== metQ (Lipoprotein) in Rhizobium favelukesii [W6RXC5] ==

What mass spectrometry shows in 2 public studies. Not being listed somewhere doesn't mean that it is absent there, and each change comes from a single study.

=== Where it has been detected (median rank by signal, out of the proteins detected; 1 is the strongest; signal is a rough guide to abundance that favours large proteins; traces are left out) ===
  cultured cells [#180 of 3300 (1 study)]

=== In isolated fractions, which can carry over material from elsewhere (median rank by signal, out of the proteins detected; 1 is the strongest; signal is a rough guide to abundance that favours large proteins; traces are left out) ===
  cultured cells, culture medium [#10 of 1000 (1 study)]
  cultured cells, cytosol [#340 of 1800 (1 study)]